Amuc_0537 – Peptidase M42 family protein, Akkermansia muciniphila

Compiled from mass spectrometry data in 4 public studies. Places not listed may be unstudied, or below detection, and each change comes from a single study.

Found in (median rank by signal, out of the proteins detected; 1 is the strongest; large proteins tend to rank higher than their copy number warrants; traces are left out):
- cultured cells: no. 420 of 1100 (2 studies, 380 to 460)
- feces (Mus musculus with Bacteroides caecimuris with Akkermansia muciniphila): no. 1100 of 3900 (1 study)

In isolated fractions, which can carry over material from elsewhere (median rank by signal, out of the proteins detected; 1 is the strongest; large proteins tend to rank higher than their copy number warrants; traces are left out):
- cultured cells, extracellular vesicles: no. 350 of 1200 (1 study)

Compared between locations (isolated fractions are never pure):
- secreted fractions of Akkermansia muciniphila culture medium | extracellular vesicles vs EV-free supernatant | 28× higher (n=3)